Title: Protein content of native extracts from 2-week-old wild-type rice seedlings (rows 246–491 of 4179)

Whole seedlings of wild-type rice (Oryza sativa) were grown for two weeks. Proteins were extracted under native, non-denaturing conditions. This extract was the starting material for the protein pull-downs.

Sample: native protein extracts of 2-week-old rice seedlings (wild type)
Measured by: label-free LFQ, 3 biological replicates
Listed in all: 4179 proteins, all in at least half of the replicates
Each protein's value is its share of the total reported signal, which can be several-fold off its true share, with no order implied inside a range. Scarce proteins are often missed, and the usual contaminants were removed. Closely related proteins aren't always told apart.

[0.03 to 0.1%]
symbol	protein
ACC2	Acetyl-CoA carboxylase 2
ACLA-3	ATP-citrate synthase alpha chain protein 3
ACT7	Actin-7
ADF4	Actin-depolymerizing factor 4
AGD2	Probable LL-diaminopimelate aminotransferase, chloroplastic
AGPS2	Glucose-1-phosphate adenylyltransferase small subunit 2, chloroplastic/amyloplastic/cytosolic
APX7	Probable L-ascorbate peroxidase 7, chloroplastic
AT9	Acyl transferase 9
atpE	ATP synthase epsilon chain, chloroplastic
B1377B10.13	Glutamate decarboxylase
BIP1	Heat shock 70 kDa protein BIP1
bip108	60S ribosomal protein L22-2, putative, expressed
CAD8C	Probable cinnamyl alcohol dehydrogenase 8C
CATC	Catalase isozyme C
CBP1	Serine carboxypeptidase 1
CEBIP	Chitin elicitor-binding protein
CFBP1	Fructose-1,6-bisphosphatase, cytosolic
CHI	Chalcone--flavanone isomerase
CHLI	Magnesium-chelatase subunit ChlI, chloroplastic
CHLP	Geranylgeranyl diphosphate reductase, chloroplastic
CLPC2	Chaperone protein ClpC2, chloroplastic
CM-LOX1	Lipoxygenase 7, chloroplastic
CRO1	Calreticulin
GAPC3	Glyceraldehyde-3-phosphate dehydrogenase 3, cytosolic
GDH1	Glutamate dehydrogenase 1, mitochondrial
GDH2	Glutamate dehydrogenase 2, mitochondrial
GF14A	14-3-3-like protein GF14-A
GF14B	14-3-3-like protein GF14-B
GF14D	14-3-3-like protein GF14-D
GF14E	14-3-3-like protein GF14-E
GLN1-2	Glutamine synthetase cytosolic isozyme 1-2
GOS9	Protein GOS9
GRC2	Glutathione reductase, cytosolic
GSA	Glutamate-1-semialdehyde 2,1-aminomutase, chloroplastic
GSTZ5	Protein IN2-1 homolog B
LOC_Os03g09020	Os03g0189600 protein
LOC_Os03g29770	EF hand family protein, expressed
LOC_Os10g05069	Alpha-mannosidase
LOC_Os10g10244	Alanine--tRNA ligase
LOC_Os12g25710	Bifunctional aminoacyl-tRNA synthetase, putative, expressed
LOC_Os12g38000	60S ribosomal protein L2, putative, expressed
MFP	Peroxisomal fatty acid beta-oxidation multifunctional protein
NDKR	Nucleoside diphosphate kinase 1
NSHB2	Anaerobic nitrite reductase NSHB2
OGK1	Glycerol kinase-like protein
OJ1119_A01.23-1	Os02g0822600 protein
OJ1344_B01.27-1	Aldehyde dehydrogenase
OJ1470_H06.117	Os07g0147500 protein
OJ1559_F09.109	Os07g0208000 protein
OJ1607A12.5	Glutathione reductase, chloroplast, putative, expressed
OJ1612_A04.101	Os07g0546000 protein
OJ1754_E06.3	40S ribosomal protein S23
Os01g0326300	Peroxidase
Os01g0348700	Os01g0348700 protein
Os01g0372700	Os01g0372700 protein
Os01g0375200	Os01g0375200 protein
Os01g0382400	Os01g0382400 protein
Os01g0505400	2-hydroxyacyl-CoA lyase
Os01g0531500	Os01g0531500 protein
Os01g0615300	Os01g0615300 protein
Os01g0655800	Os01g0655800 protein
Os01g0659200	Os01g0659200 protein
Os01g0668100	Arabinogalactan protein-like
Os01g0713200	Beta-1,3-glucanase
Os01g0813400/ARF	ADP-ribosylation factor 1
Os01g0815800	Os01g0815800 protein
Os01g0918200	Small ubiquitin-related modifier
Os02g0125100	Os02g0125100 protein
Os02g0131300	ATP synthase
Os02g0152800	DNA-directed RNA polymerase subunit
Os02g0162500	Os02g0162500 protein
Os02g0285300	Os02g0285300 protein
Os02g0321900	Ribosomal protein
Os02g0328300	Os02g0328300 protein
Os02g0523500	Os02g0523500 protein
Os02g0562700	Gamma hydroxybutyrate dehydrogenase-like protein
Os02g0583700	Os02g0583700 protein
Os02g0634500	ATP-dependent Clp protease proteolytic subunit
Os02g0644100	Os02g0644100 protein
Os02g0662000	Os02g0662000 protein
Os02g0662100	Os02g0662100 protein
Os02g0686400	Os02g0686400 protein
Os02g0704800	Os02g0704800 protein
Os02g0729400	Os02g0729400 protein
Os02g0736400	Dihydropyrimidine dehydrogenase
Os02g0739600	Pyruvate dehydrogenase E1 component subunit alpha-1, mitochondrial
Os02g0760300	Os02g0760300 protein
Os02g0767500	Mitochondrial phosphate transporter
Os02g0817700	3-ketoacyl-CoA thiolase-like protein
Os02g0830100	Os02g0830100 protein
Os03g0122200	Os03g0122200 protein
Os03g0135300	Glutathione S-transferase, N-terminal domain containing protein, expressed
Os03g0141000	Os03g0141000 protein
Os03g0182600	40S ribosomal protein SA
Os03g0300400	Os03g0300400 protein
Os03g0315800	Os03g0315800 protein
Os03g0406200	Elongation factor 1-delta 2
Os03g0452300	Os03g0452300 protein
Os03g0565200	HAD-superfamily hydrolase, subfamily IA, variant 3 containing protein, expressed
Os03g0576700	60S ribosomal protein L13
Os03g0577000	40S ribosomal protein S3, putative, expressed
Os03g0663500	Os03g0663500 protein
Os03g0711400	Coatomer subunit alpha-1
Os03g0733400	Zinc finger BED domain-containing protein RICESLEEPER 2
Os03g0749500	Glycosyl hydrolase family 3 N terminal domain containing protein, expressed
Os03g0851100	Elongation factor Tu
Os04g0127200	Os04g0127200 protein
Os04g0227500	OSJNBb0015G09.12 protein
Os04g0349500	40S ribosomal protein S8
Os04g0386600	OSJNBa0044M19.9 protein
Os04g0390000	Os04g0390000 protein
Os04g0394200	OSJNBa0072K14.5 protein
Os04g0435700	OSJNBa0006B20.1 protein
Os04g0444600	OSJNBa0027P08.4 protein
Os04g0457000	Chlorophyll a-b binding protein, chloroplastic
Os04g0515300	OSJNBb0070J16.13 protein
Os04g0538100	Os04g0538100 protein
Os04g0554800	OSJNBa0010H02.24 protein
Os04g0556300	Glutathione peroxidase
Os04g0601700	OSJNBa0041A02.7 protein
Os04g0640700	OSJNBb0079B02.3 protein
Os04g0650800	D-3-phosphoglycerate dehydrogenase
Os04g0652700	Os04g0652700 protein
Os04g0677500	Pyruvate kinase
Os04g0683700	OSJNBa0088H09.2 protein
Os05g0110300	Os05g0110300 protein
Os05g0116000	Os05g0116000 protein
Os05g0125500	Isovaleryl-CoA dehydrogenase, mitochondrial
Os05g0147400	Chaperonin protein
Os05g0150800	Os05g0150800 protein
Os05g0155601	Importin subunit alpha-1b
Os05g0162000	Peroxidase
Os05g0230900	Lactoylglutathione lyase
Os05g0432700	Os05g0432700 protein
Os05g0445500	Os05g0445500 protein
Os05g0456300	Os05g0456300 protein
Os05g0503300	Os05g0503300 protein
Os05g0541900	Os05g0541900 protein
Os05g0565000	60S ribosomal protein L18a
Os05g0567100	Aspartic proteinase oryzasin-1
Os05g0595400	Nucleoside diphosphate kinase
Os06g0103500	Acyl-coenzyme A oxidase
Os06g0152100	Profilin LP04
Os06g0264800	Os06g0264800 protein
Os06g0320500	Chlorophyll a-b binding protein, chloroplastic
Os06g0538000	T-complex protein 1 subunit gamma
Os06g0555400	40S ribosomal protein S24
Os06g0571400	Elongation factor 1-gamma 3
Os06g0699900	Os06g0699900 protein
Os06g0705100	Os06g0705100 protein
Os06g0716700	90 kDa heat shock protein
Os07g0147900	Ferredoxin--NADP reductase, embryo isozyme, chloroplastic
Os07g0171100	Os07g0171100 protein
Os07g0500300	Chitinase III-like protein
Os07g0523500	Os07g0523300 protein
Os07g0539100	Os07g0539100 protein
Os07g0558400	Chlorophyll a-b binding protein, chloroplastic
Os07g0570700	Ribosome-recycling factor, chloroplastic
Os07g0577700	Succinate--CoA ligase [ADP-forming] subunit alpha, mitochondrial
Os07g0609000	Os07g0609000 protein
Os07g0614500	Elongation factor 1-delta 1
Os07g0657200	Os07g0657200 protein
Os08g0114300	Os08g0114300 protein
Os08g0116500	Os08g0116500 protein
Os08g0156800	Os08g0156800 protein
Os08g0200300	Os08g0200300 protein
Os08g0242700	ACT domain-containing protein DS12, chloroplastic
Os08g0382400	Os08g0382400 protein
Os08g0398700	Aminopeptidase M1-B
Os08g0478200	Os08g0478200 protein
Os08g0538000	Os08g0538000 protein
Os08g0541400	Os08g0541400 protein
Os08g0548900	Proteasome subunit alpha type-7-A
Os08g0559200	Os08g0559200 protein
Os09g0115400	Polyadenylate-binding protein
Os09g0249700	Os09g0249700 protein
Os09g0258600	Os09g0258600 protein
Os09g0402100	DNA binding protein PF1
Os09g0442300	Oryzain gamma chain
Os09g0446800	Os09g0446800 protein
Os09g0481200	Os09g0481200 protein
Os10g0320400	ATP synthase gamma chain
Os10g0415600	Acylamino-acid-releasing enzyme 1
Os10g0461100	Os10g0461100 protein
Os10g0492300	Os10g0492300 protein
Os11g0131900	Alpha-L-arabinofuranosidase C-terminus family protein, expressed
Os11g0151300	Os11g0151300 protein
Os11g0521500	Acyl carrier protein
Os12g0189300	Os12g0189300 protein
Os12g0235800	Os12g0235800 protein
Os12g0520200	Phenylalanine ammonia-lyase
Os12g0548300	Nucleoside diphosphate kinase
Os12g0569500	Os12g0569500 protein
Os12g0624000	5-methyltetrahydropteroyltriglutamate--homocysteine methyltransferase 2
OSJNBa0006L06.7	60S ribosomal protein L17
OSJNBa0010I09.4	Os03g0778100 protein
OSJNBa0087M10.1	Ribosomal protein L15
OSJNBb0081K01.9	60S ribosomal protein L13a-2, putative, expressed
OsNADPH-1	NADPH oxidoreductase
OsPBA1	Proteasome subunit beta type
P0026H03.3-1	Chlorophyll a-b binding protein, chloroplastic
P0047B08.9	Malate dehydrogenase
P0048D08.132	Os07g0516200 protein
P0229B10.19-2	Os09g0538000 protein
P0402A09.2	Os01g0100700 protein
P0437H03.132	Citrate synthase
P0453E05.118	Eukaryotic translation initiation factor 5A
P0468H06.14-1	Os01g0563000 protein
P0492E07.128	Acetyltransferase component of pyruvate dehydrogenase complex
P0524G08.116	10 kDa chaperonin
P0617C02.103	Peroxidase
P0625E02.119	Xylose isomerase
P0648C09.9	Cytosolic factor-like protein
P0652A05.9-1	Os06g0594100 protein
PAA1	Proteasome subunit alpha type-6
PAE1	Proteasome subunit alpha type-5
PAG1	Proteasome subunit alpha type-3
PDX11	Probable pyridoxal 5'-phosphate synthase subunit PDX1.1
petC	Cytochrome b6-f complex iron-sulfur subunit, chloroplastic
PETs	Polyprotein of EF-Ts, chloroplastic
PFP-BETA	Pyrophosphate--fructose 6-phosphate 1-phosphotransferase subunit beta
pinA	Bowman-Birk type proteinase inhibitor A
PIP1-2	Probable aquaporin PIP1-2
PORB	Protochlorophyllide reductase B, chloroplastic
PPDK1	Pyruvate, phosphate dikinase 1, chloroplastic
prx65	Peroxidase
prx86	Peroxidase
psaA	Photosystem I P700 chlorophyll a apoprotein A1
psaC	Photosystem I iron-sulfur center
PSAH	Photosystem I reaction center subunit VI, chloroplastic
RIC1	Ras-related protein RIC1
RPE	Ribulose-phosphate 3-epimerase, chloroplastic
RPL11	Large ribosomal subunit protein uL5
RPL9	Large ribosomal subunit protein uL6
rps3	Small ribosomal subunit protein uS3c
RPT1B/RPT1A	26S proteasome regulatory subunit 7B
SC34	Large ribosomal subunit protein uL16z
SDH1	Succinate dehydrogenase [ubiquinone] flavoprotein subunit, mitochondrial
SODCC2	Superoxide dismutase [Cu-Zn] 2
TBP2	26S proteasome regulatory subunit 4 homolog
TCTP	Translationally-controlled tumor protein homolog
THF1	Protein THYLAKOID FORMATION1, chloroplastic
TPP2	Tripeptidyl-peptidase 2
TPR2	Protein TOPLESS-RELATED PROTEIN 2
VDAC2	Mitochondrial outer membrane protein porin 2
VLN2	Villin-2